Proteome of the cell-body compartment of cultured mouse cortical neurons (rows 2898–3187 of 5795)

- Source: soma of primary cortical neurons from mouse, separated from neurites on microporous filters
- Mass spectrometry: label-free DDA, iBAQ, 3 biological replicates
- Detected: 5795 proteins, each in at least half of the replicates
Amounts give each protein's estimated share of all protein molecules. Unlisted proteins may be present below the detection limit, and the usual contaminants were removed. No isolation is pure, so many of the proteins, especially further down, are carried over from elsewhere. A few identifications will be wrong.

Rank	Gene	Accession	Protein	Abundance (ppm)
2898	Mtfp1	Q9CRB8	Mitochondrial fission process protein 1	27
2899	C2cd4c	Q5HZI2	C2 calcium-dependent domain-containing protein 4C	27
2900	Ptpra	P18052	Receptor-type tyrosine-protein phosphatase alpha	27
2901	Rab11fip5	Q8R361	Rab11 family-interacting protein 5	27
2902	Polr2l	P62876	DNA-directed RNA polymerases I, II, and III subunit RPABC5	27
2903	Vps41	Q5KU39	Vacuolar protein sorting-associated protein 41 homolog	27
2904	Grsf1	Q8C5Q4	G-rich sequence factor 1	27
2905	Dnajb12	Q9QYI4	DnaJ homolog subfamily B member 12	27
2906	Endod1	Q8C522	Endonuclease domain-containing 1 protein	27
2907	Ankrd28	Q505D1	Serine/threonine-protein phosphatase 6 regulatory ankyrin repeat subunit A	27
2908	Commd4	Q9CQ02	COMM domain-containing protein 4	27
2909	Elapor2	Q3UZV7	Endosome/lysosome-associated apoptosis and autophagy regulator family member 2	27
2910	Mrps15	Q9DC71	Small ribosomal subunit protein uS15m	27
2911	Glrx2	Q923X4	Glutaredoxin-2, mitochondrial	27
2912	Dus3l	Q91XI1	tRNA-dihydrouridine(47) synthase [NAD(P)(+)]-like	27
2913	Mycbp	Q9EQS3	c-Myc-binding protein	27
2914	Hbs1l	Q69ZS7	HBS1-like protein	27
2915	Dhrs7b	Q99J47	Dehydrogenase/reductase SDR family member 7B	27
2916	Cpox	P36552	Oxygen-dependent coproporphyrinogen-III oxidase, mitochondrial	27
2917	Ssrp1	Q08943	FACT complex subunit SSRP1	27
2918	Rasa1	E9PYG6	Ras GTPase-activating protein 1	27
2919	Rab8b	P61028	Ras-related protein Rab-8B	27
2920	Rpa2	Q62193	Replication protein A 32 kDa subunit	27
2921	Ccdc25	Q78PG9	Coiled-coil domain-containing protein 25	27
2922	Pacsin2	Q9WVE8	Protein kinase C and casein kinase substrate in neurons protein 2	27
2923	Dek	Q7TNV0	Protein DEK	27
2924	Gng10	Q9CXP8	Guanine nucleotide-binding protein G(I)/G(S)/G(O) subunit gamma-10	27
2925	Scyl2	Q8CFE4	SCY1-like protein 2	27
2926	Atg101	Q9D8Z6	Autophagy-related protein 101	27
2927	Ppp6r2	Q8R3Q2	Serine/threonine-protein phosphatase 6 regulatory subunit 2	27
2928	Mta1	Q8K4B0	Metastasis-associated protein MTA1	27
2929	Usp47	Q8BY87	Ubiquitin carboxyl-terminal hydrolase 47	27
2930	Mob1b/Mob1a	Q8BPB0	MOB kinase activator 1B	27
2931	Frmd4a	Q8BIE6	FERM domain-containing protein 4A	27
2932	Pi4k2a	Q2TBE6	Phosphatidylinositol 4-kinase type 2-alpha	27
2933	Stat1	P42225	Signal transducer and activator of transcription 1	26
2934	Rapgef2	Q8CHG7	Rap guanine nucleotide exchange factor 2	26
2935	Prpf4	Q9DAW6	U4/U6 small nuclear ribonucleoprotein Prp4	26
2936	Wdr6	Q99ME2	tRNA (34-2'-O)-methyltransferase regulator WDR6	26
2937	Pik3r1	P26450	Phosphatidylinositol 3-kinase regulatory subunit alpha	26
2938	2310061I04Rik	B8JJ66	RIKEN cDNA 2310061I04 gene	26
2939	Ythdf1	P59326	YTH domain-containing family protein 1	26
2940	Kctd10	Q922M3	BTB/POZ domain-containing adapter for CUL3-mediated RhoA degradation protein 3	26
2941	Slc7a8	Q9QXW9	Large neutral amino acids transporter small subunit 2	26
2942	Chchd1	Q9CQA6	Small ribosomal subunit protein mS37	26
2943	Ppp1cc	P63087	Serine/threonine-protein phosphatase PP1-gamma catalytic subunit	26
2944	Mapk10	Q61831	Mitogen-activated protein kinase 10	26
2945	Nos1	Q9Z0J4	Nitric oxide synthase 1	26
2946	Fdxr	Q61578	NADPH:adrenodoxin oxidoreductase, mitochondrial	26
2947	Retreg2	Q6NS82	Reticulophagy regulator 2	26
2948	Atg9a	Q68FE2	Autophagy-related protein 9A	26
2949	Ubtf	P25976	Nucleolar transcription factor 1	26
2950	Ttc19	Q8CC21	Tetratricopeptide repeat protein 19, mitochondrial	26
2951	Mtx3	D3YTP3	Metaxin	26
2952	Arhgap26	Q6ZQ82	Rho GTPase-activating protein 26	26
2953	Emc4	Q9CZX9	ER membrane protein complex subunit 4	26
2954	Vps35l	Q8BWQ6	VPS35 endosomal protein-sorting factor-like	26
2955	Asic1	Q6NXK8	Acid-sensing ion channel 1	26
2956	Klhl22	Q99JN2	Kelch-like protein 22	26
2957	Gadd45gip1	Q9CR59	Large ribosomal subunit protein mL64	26
2958	Fbl	P35550	rRNA 2'-O-methyltransferase fibrillarin	26
2959	Nip7	Q9CXK8	60S ribosome subunit biogenesis protein NIP7 homolog	26
2960	Slc30a9	Q5IRJ6	Proton-coupled zinc antiporter SLC30A9, mitochondrial	26
2961	Gramd1b	Q80TI0	Protein Aster-B	26
2962	Lgals1	P16045	Galectin-1	26
2963	Eml1	Q05BC3	Echinoderm microtubule-associated protein-like 1	26
2964	Gnpda1	O88958	Glucosamine-6-phosphate deaminase 1	26
2965	Ubp1	Q811S7	Upstream-binding protein 1	26
2966	Tcerg1	Q8CGF7	Transcription elongation regulator 1	26
2967	Nsun2	Q1HFZ0	RNA cytosine C(5)-methyltransferase NSUN2	26
2968	Wrnip1	Q91XU0	ATPase WRNIP1	26
2969	Acin1	Q9JIX8	Apoptotic chromatin condensation inducer in the nucleus	26
2970	Rundc3b	Q6PDC0	RUN domain-containing protein 3B	26
2971	Akt1s1	Q9D1F4	Proline-rich AKT1 substrate 1	26
2972	Pcna	P17918	Proliferating cell nuclear antigen	26
2973	Smarcb1	Q9Z0H3	SWI/SNF-related matrix-associated actin-dependent regulator of chromatin subfamily B member 1	26
2974	Cstf1	Q99LC2	Cleavage stimulation factor subunit 1	26
2975	Eml4	Q3UMY5	Echinoderm microtubule-associated protein-like 4	26
2976	Gba2	Q69ZF3	Non-lysosomal glucosylceramidase	26
2977	Jup	Q02257	Junction plakoglobin	26
2978	Chn1	Q91V57	N-chimaerin	26
2979	Ccdc127	Q3TC33	Coiled-coil domain-containing protein 127	26
2980	Pam16	Q9CQV1	Mitochondrial import inner membrane translocase subunit TIM16	26
2981	Srp14	P16254	Signal recognition particle 14 kDa protein	26
2982	Adck1	Q9D0L4	AarF domain-containing protein kinase 1	26
2983	Man2c1	Q91W89	Alpha-mannosidase 2C1	25
2984	Wasl	Q91YD9	Actin nucleation-promoting factor WASL	25
2985	Vps33b	P59016	Vacuolar protein sorting-associated protein 33B	25
2986	Cntnap2	Q9CPW0	Contactin-associated protein-like 2	25
2987	Gabrb1	P50571	Gamma-aminobutyric acid receptor subunit beta-1	25
2988	Gpd1	P13707	Glycerol-3-phosphate dehydrogenase [NAD(+)], cytoplasmic	25
2989	Emc6	Q9CQW0	ER membrane protein complex subunit 6	25
2990	Clpx	Q9JHS4	ATP-dependent clpX-like chaperone, mitochondrial	25
2991	Sigmar1	O55242	Sigma non-opioid intracellular receptor 1	25
2992	Nck2	O55033	Cytoplasmic protein NCK2	25
2993	Lman2l	P59481	VIP36-like protein	25
2994	Alg5	Q9DB25	Dolichyl-phosphate beta-glucosyltransferase	25
2995	Katnb1	Q8BG40	Katanin p80 WD40 repeat-containing subunit B1	25
2996	Ptk2	P34152	Focal adhesion kinase 1	25
2997	Mocs3	A2BDX3	Adenylyltransferase and sulfurtransferase MOCS3	25
2998	Chchd6	Q91VN4	MICOS complex subunit Mic25	25
2999	Naga	Q9QWR8	Alpha-N-acetylgalactosaminidase	25
3000	Rbm17	Q8JZX4	Splicing factor 45	25
3001	Vps26c	O35075	Vacuolar protein sorting-associated protein 26C	25
3002	Spg7	Q3ULF4	Mitochondrial inner membrane m-AAA protease component paraplegin	25
3003	Mark2	Q05512	Serine/threonine-protein kinase MARK2	25
3004	Pde12	Q3TIU4	2',5'-phosphodiesterase 12	25
3005	Cdip1	Q9DB75	Cell death-inducing p53-target protein 1	25
3006	Pcsk2	P21661	Neuroendocrine convertase 2	25
3007	Acsf3	Q3URE1	Malonate--CoA ligase ACSF3, mitochondrial	25
3008	Plppr5	Q8BJ52	Phospholipid phosphatase-related protein type 5	25
3009	Nup58	Q8R332	Nucleoporin p58/p45	25
3010	Chrm1	P12657	Muscarinic acetylcholine receptor M1	25
3011	Exoc6	Q8R313	Exocyst complex component 6	25
3012	Mbnl2	Q8C181	Muscleblind-like protein 2	25
3013	Dhx57	Q6P5D3	Putative ATP-dependent RNA helicase DHX57	25
3014	Diaph1	O08808	Protein diaphanous homolog 1	25
3015	Morn4	Q6PGF2	MORN repeat-containing protein 4	25
3016	Naa30	Q8CES0	N-alpha-acetyltransferase 30	25
3017	Coq5	Q9CXI0	2-methoxy-6-polyprenyl-1,4-benzoquinol methylase, mitochondrial	25
3018	Dohh	Q99LN9	Deoxyhypusine hydroxylase	25
3019	Rbfox2	Q8BP71	RNA binding protein fox-1 homolog 2	25
3020	Cmpk2	Q3U5Q7	UMP-CMP kinase 2, mitochondrial	25
3021	Dnajb5	O89114	DnaJ homolog subfamily B member 5	25
3022	S100a11	P50543	Protein S100-A11	25
3023	Eif2a	Q8BJW6	Eukaryotic translation initiation factor 2A	25
3024	Ptbp1	P17225	Polypyrimidine tract-binding protein 1	25
3025	Pnpla8	Q8K1N1	Calcium-independent phospholipase A2-gamma	25
3026	Lsm14a	Q8K2F8	Protein LSM14 homolog A	25
3027	Dgkg	Q91WG7	Diacylglycerol kinase gamma	25
3028	Fam20b	Q8VCS3	Glycosaminoglycan xylosylkinase	25
3029	Mef2c	Q8CFN5	Myocyte-specific enhancer factor 2C	25
3030	Exoc6b	A6H5Z3	Exocyst complex component 6B	24
3031	Cryl1	Q99KP3	Lambda-crystallin homolog	24
3032	Ptprn	Q60673	Receptor-type tyrosine-protein phosphatase-like N	24
3033	Tbc1d13	Q8R3D1	TBC1 domain family member 13	24
3034	Tubg1/Tubg2	P83887	Tubulin gamma-1 chain	24
3035	Clvs2	Q8BG92	Clavesin-2	24
3036	Washc1	Q8VDD8	WASH complex subunit 1	24
3037	Flad1	Q8R123	FAD synthase	24
3038	Snx15	Q91WE1	Sorting nexin-15	24
3039	Enpp5	Q9EQG7	Ectonucleotide pyrophosphatase/phosphodiesterase family member 5	24
3040	Dmwd	Q08274	Dystrophia myotonica WD repeat-containing protein	24
3041	E0CYV9	E0CYV9	Uncharacterized protein C4orf54 homolog	24
3042	Abcb7	Q61102	Iron-sulfur clusters transporter ABCB7, mitochondrial	24
3043	Rapgef4	Q9EQZ6	Rap guanine nucleotide exchange factor 4	24
3044	Smarce1	O54941	SWI/SNF-related matrix-associated actin-dependent regulator of chromatin subfamily E member 1	24
3045	Mccc1	Q99MR8	Methylcrotonoyl-CoA carboxylase subunit alpha, mitochondrial	24
3046	Ssu72	Q9CY97	RNA polymerase II subunit A C-terminal domain phosphatase SSU72	24
3047	Slc7a1	Q09143	High affinity cationic amino acid transporter 1	24
3048	Znf638	Q61464	Zinc finger protein 638	24
3049	Aimp2	Q8R010	Aminoacyl tRNA synthase complex-interacting multifunctional protein 2	24
3050	Arhgef9	Q3UTH8	Rho guanine nucleotide exchange factor 9	24
3051	Hdgfl2	Q3UMU9	Hepatoma-derived growth factor-related protein 2	24
3052	Itgb1	P09055	Integrin beta-1	24
3053	Iqsec2	Q5DU25	IQ motif and SEC7 domain-containing protein 2	24
3054	Abcb6	Q9DC29	ATP-binding cassette sub-family B member 6	24
3055	Ppm1b	P36993	Protein phosphatase 1B	24
3056	Pdp1	Q3UV70	[Pyruvate dehydrogenase [acetyl-transferring]]-phosphatase 1, mitochondrial	24
3057	Mtap	Q9CQ65	S-methyl-5'-thioadenosine phosphorylase	24
3058	Iglon5	Q8HW98	IgLON family member 5	24
3059	Clpb	Q60649	Mitochondrial disaggregase	24
3060	Urod	P70697	Uroporphyrinogen decarboxylase	24
3061	Gmpr2	Q99L27	GMP reductase 2	24
3062	Wdr11	Q8K1X1	WD repeat-containing protein 11	24
3063	Dpp8	Q80YA7	Dipeptidyl peptidase 8	24
3064	Slc24a3	Q99PD7	Sodium/potassium/calcium exchanger 3	24
3065	Yes1	Q04736	Tyrosine-protein kinase Yes	24
3066	Aldh1l1	Q8R0Y6	Cytosolic 10-formyltetrahydrofolate dehydrogenase	24
3067	Hycc1	Q6P9N1	Hyccin	24
3068	Zdhhc21	Q9D270	Palmitoyltransferase ZDHHC21	24
3069	Srgap1	Q91Z69	SLIT-ROBO Rho GTPase-activating protein 1	24
3070	Tars2	Q3UQ84	Threonine--tRNA ligase, mitochondrial	24
3071	Mipep	A6H611	Mitochondrial intermediate peptidase	24
3072	Zc3h7b	F8VPP8	Zinc finger CCCH type containing 7B	24
3073	Rcc1	Q8VE37	Regulator of chromosome condensation	24
3074	Dnajc3	Q91YW3	DnaJ homolog subfamily C member 3	24
3075	Agtpbp1	Q641K1	Cytosolic carboxypeptidase 1	23
3076	Prkag1	O54950	5'-AMP-activated protein kinase subunit gamma-1	23
3077	Dgki	D3YWQ0	Diacylglycerol kinase iota	23
3078	Cstf3	Q99LI7	Cleavage stimulation factor subunit 3	23
3079	Acox1	Q9R0H0	Peroxisomal acyl-coenzyme A oxidase 1	23
3080	Casq1	O09165	Calsequestrin-1	23
3081	Olfm2	Q8BM13	Noelin-2	23
3082	Birc6	O88738	Dual E2 ubiquitin-conjugating enzyme/E3 ubiquitin-protein ligase BIRC6	23
3083	Katnal1	Q8K0T4	Katanin p60 ATPase-containing subunit A-like 1	23
3084	Tnpo1	Q8BFY9	Transportin-1	23
3085	Tle5	P63002	TLE family member 5	23
3086	Atg7	Q9D906	Ubiquitin-like modifier-activating enzyme ATG7	23
3087	Cdkl5	Q3UTQ8	Cyclin-dependent kinase-like 5	23
3088	Mrpl2	Q9D773	Large ribosomal subunit protein uL2m	23
3089	Srrm2	Q8BTI8	Serine/arginine repetitive matrix protein 2	23
3090	Rabl2	E9Q9D5	Rab-like protein 2A	23
3091	Cdkn1b	P46414	Cyclin-dependent kinase inhibitor 1B	23
3092	Trappc12	Q8K2L8	Trafficking protein particle complex subunit 12	23
3093	Emc10	Q3TAS6	ER membrane protein complex subunit 10	23
3094	Slk	O54988	STE20-like serine/threonine-protein kinase	23
3095	Dlgap1	Q9D415	Disks large-associated protein 1	23
3096	Celf5	D3Z580	CUGBP, Elav-like family member 5	23
3097	Tmem68	Q9D850	DGAT1/2-independent enzyme synthesizing storage lipids	23
3098	Mia3	Q8BI84	Transport and Golgi organization protein 1 homolog	23
3099	Atp2b2	Q9R0K7	Plasma membrane calcium-transporting ATPase 2	23
3100	Otud6b	Q8K2H2	Deubiquitinase OTUD6B	23
3101	Slc33a1	Q99J27	Acetyl-coenzyme A transporter 1	23
3102	Atrx	Q61687	Transcriptional regulator ATRX	23
3103	Iah1	Q9DB29	Isoamyl acetate-hydrolyzing esterase 1 homolog	23
3104	Mrpl21	Q9D1N9	Large ribosomal subunit protein bL21m	23
3105	Clic4	Q9QYB1	Chloride intracellular channel protein 4	23
3106	Slc35f1	Q8BGK5	Solute carrier family 35 member F1	23
3107	Phaf1	Q922R1	Phagosome assembly factor 1	23
3108	Fundc2	Q9D6K8	FUN14 domain-containing protein 2	23
3109	Trim67	Q505D9	Tripartite motif-containing protein 67	23
3110	Commd6	Q3V4B5	COMM domain-containing protein 6	23
3111	Kctd3	Q8BFX3	BTB/POZ domain-containing protein KCTD3	23
3112	Xrn2	Q9DBR1	5'-3' exoribonuclease 2	23
3113	Cse1l	Q9ERK4	Exportin-2	23
3114	Golga2	Q921M4	Golgin subfamily A member 2	23
3115	Magoh	P61327	Protein mago nashi homolog	23
3116	Porcn	Q9JJJ7	Protein-serine O-palmitoleoyltransferase porcupine	23
3117	Thoc6	Q5U4D9	THO complex subunit 6 homolog	23
3118	Stx5	Q8K1E0	Syntaxin-5	23
3119	Tst	P52196	Thiosulfate sulfurtransferase	23
3120	Pts	Q9R1Z7	6-pyruvoyl tetrahydrobiopterin synthase	23
3121	Prickle2	Q80Y24	Prickle-like protein 2	23
3122	Ddx39a	Q8VDW0	ATP-dependent RNA helicase DDX39A	23
3123	Tes	P47226	Testin	23
3124	Gar1	Q9CY66	H/ACA ribonucleoprotein complex subunit 1	23
3125	Grip1	Q925T6	Glutamate receptor-interacting protein 1	23
3126	Shank3	Q4ACU6	SH3 and multiple ankyrin repeat domains protein 3	23
3127	Coro2b	Q8BH44	Coronin-2B	23
3128	Snx16	Q8C080	Sorting nexin-16	23
3129	Maip1	Q8BHE8	m-AAA protease-interacting protein 1, mitochondrial	23
3130	Dtna	Q9D2N4	Dystrobrevin alpha	23
3131	Kalrn	A2CG49	Kalirin	23
3132	Cyth2	P63034	Cytohesin-2	23
3133	Nup35	Q8R4R6	Nucleoporin NUP35	22
3134	Myl6b	Q8CI43	Myosin light chain 6B	22
3135	Rbfox1	Q9JJ43	RNA binding protein fox-1 homolog 1	22
3136	Cntn4	Q69Z26	Contactin-4	22
3137	Acbd5	Q5XG73	Acyl-CoA-binding domain-containing protein 5	22
3138	Ralyl	Q8BTF8	RNA-binding Raly-like protein	22
3139	Prrc2c	Q3TLH4	Protein PRRC2C	22
3140	Epdr1	Q99M71	Mammalian ependymin-related protein 1	22
3141	Rraga	Q80X95	Ras-related GTP-binding protein A	22
3142	Esyt2	Q3TZZ7	Extended synaptotagmin-2	22
3143	Ctif	Q6PEE2	CBP80/20-dependent translation initiation factor	22
3144	Sphk2	Q9JIA7	Sphingosine kinase 2	22
3145	Gsta4	P24472	Glutathione S-transferase A4	22
3146	Chd4	Q6PDQ2	Chromodomain-helicase-DNA-binding protein 4	22
3147	Lmo4	P61969	LIM domain transcription factor LMO4	22
3148	Mapre3	Q6PER3	Microtubule-associated protein RP/EB family member 3	22
3149	Slc38a1	Q8K2P7	Sodium-coupled neutral amino acid symporter 1	22
3150	Mocs2	Q9Z224	Molybdopterin synthase sulfur carrier subunit	22
3151	Nptx1	Q62443	Neuronal pentraxin-1	22
3152	Snx32	Q80ZJ7	Sorting nexin-32	22
3153	Supt16h	Q920B9	FACT complex subunit SPT16	22
3154	Cul4b	A2A432	Cullin-4B	22
3155	Spag9	Q58A65	C-Jun-amino-terminal kinase-interacting protein 4	22
3156	Ilkap	Q8R0F6	Integrin-linked kinase-associated serine/threonine phosphatase 2C	22
3157	Ptgr2	Q8VDQ1	Prostaglandin reductase 2	22
3158	1700025G04Rik	Q8K207	Uncharacterized protein C1orf21 homolog	22
3159	Rbsn	Q80Y56	Rabenosyn-5	22
3160	Limch1	Q3UH68	LIM and calponin homology domains-containing protein 1	22
3161	Tprkb	Q8QZZ7	EKC/KEOPS complex subunit Tprkb	22
3162	Faap100	A2ACJ2	Fanconi anemia core complex-associated protein 100	22
3163	Tpm3	D3Z6I8	Tropomyosin 3, gamma	22
3164	Ttc1	Q91Z38	Tetratricopeptide repeat protein 1	22
3165	Rtn4ip1	Q924D0	NAD(P)H oxidoreductase RTN4IP1, mitochondrial	22
3166	Ncoa5	Q91W39	Nuclear receptor coactivator 5	22
3167	Cnot2	Q8C5L3	CCR4-NOT transcription complex subunit 2	22
3168	Supt5h	O55201	Transcription elongation factor SPT5	22
3169	Gss	P51855	Glutathione synthetase	22
3170	Stx17	Q9D0I4	Syntaxin-17	22
3171	Prkcz	Q02956	Protein kinase C zeta type	22
3172	Cluh	Q5SW19	Clustered mitochondria protein homolog	22
3173	Pbx1	P41778	Pre-B-cell leukemia transcription factor 1	22
3174	Brsk2	Q69Z98	Serine/threonine-protein kinase BRSK2	22
3175	Spns1	Q8R0G7	Protein spinster homolog 1	22
3176	Srprb	P47758	Signal recognition particle receptor subunit beta	22
3177	Aida	Q8C4Q6	Axin interactor, dorsalization-associated protein	22
3178	Zc3h15	Q3TIV5	Zinc finger CCCH domain-containing protein 15	22
3179	Rabgef1	Q9JM13	Rab5 GDP/GTP exchange factor	22
3180	Kdsr	Q6GV12	3-ketodihydrosphingosine reductase	22
3181	Cc2d1a	Q8K1A6	Coiled-coil and C2 domain-containing protein 1A	22
3182	Prpf6	Q91YR7	Pre-mRNA-processing factor 6	22
3183	Psme3ip1	Q91WE2	PSME3-interacting protein	22
3184	Trappc11	B2RXC1	Trafficking protein particle complex subunit 11	22
3185	Fbxo45	Q8K3B1	F-box/SPRY domain-containing protein 1	22
3186	Rufy3	Q9D394	Protein RUFY3	22
3187	Arfgap2	Q99K28	ADP-ribosylation factor GTPase-activating protein 2	22